## Atp11a (Phospholipid-transporting ATPase) in Rattus norvegicus [A0A8I5ZTL7]

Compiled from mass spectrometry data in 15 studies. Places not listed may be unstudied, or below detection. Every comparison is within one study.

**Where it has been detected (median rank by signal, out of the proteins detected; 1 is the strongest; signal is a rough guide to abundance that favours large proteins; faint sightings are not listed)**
* urine [#310 of 1900 (1 study)]
* kidney [#1900 of 7300 (3 studies, 1800 to 2300)]
* glomerulus [#2100 of 6200 (1 study)]
* kidney tubules [#2300 of 5900 (1 study)]
* RCS cells [#1900 of 3400 (1 study)]
* bone marrow mesenchymal stromal cells [#3400 of 7300 (1 study)]
* oligodendrocyte precursor cells [#2400 of 3400 (1 study)]
* neurointermediate lobe of pituitary [#3800 of 7300 (2 studies, 3000 to 4600)]
* INS-1E cells [#4800 of 10000 (1 study)]
* hippocampus [#4400 of 7300 (2 studies, 2700 to 6100)]

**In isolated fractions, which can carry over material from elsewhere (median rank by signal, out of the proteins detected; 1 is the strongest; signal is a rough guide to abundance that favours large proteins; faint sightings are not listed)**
* L6 myoblasts, membranes [#760 of 6200 (1 study)]
* INS-1E cells, nucleus [#2500 of 9300 (1 study)]

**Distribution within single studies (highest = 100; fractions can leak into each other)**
* kidney 100, lung 29, testis 12
* angiotumoroids 100, microvascular fragment spheroids 54, tumor cell spheroids 41
* fractions of INS-1E cells: nucleus 100, membranes 64, whole 33, cytoplasm 5

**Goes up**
* angiotumoroid (tumor cells plus microvascular fragments) vs tumor cell spheroid — angiotumoroids of primary rat breast tumor cells co-cultured with adipose-derived microvascular fragments in low-attachment culture vs spheroids of primary rat breast tumor cells grown in low-attachment culture — 2.3x (n=4)
* angiotumoroid (tumor cells plus microvascular fragments) vs microvascular fragment spheroid — angiotumoroids of primary rat breast tumor cells co-cultured with adipose-derived microvascular fragments in low-attachment culture vs spheroids of rat adipose-derived microvascular fragments grown in low-attachment culture — 1.8x (n=4)
* 6 days of differentiation vs undifferentiated — primary oligodendrocyte precursor cells from neonatal rat cortex, differentiated in culture — 3.9x (n=2)
* 3D spheroid culture vs 2D monolayer culture — primary cells from DMBA-induced mammary tumours of female Wistar rats, expanded in culture — 1.7x (n=5)

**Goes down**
* 7-day myotubes vs undifferentiated myoblasts — membrane-enriched fraction of rat L6 myoblast cell line differentiated into myotubes — 1.6x (n=3)

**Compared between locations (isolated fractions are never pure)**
* cytoplasm vs total lysate — Rattus norvegicus INS-1E cells — 9.5x lower (n=3)
* membrane fraction vs total lysate — Rattus norvegicus INS-1E cells — 1.6x higher (n=3)
* nucleus vs total lysate — Rattus norvegicus INS-1E cells — 2.9x higher (n=3)
* lung vs kidney — Rattus norvegicus — 3.7x lower (n=4)
* testis vs kidney — Rattus norvegicus — 7.8x lower (n=4)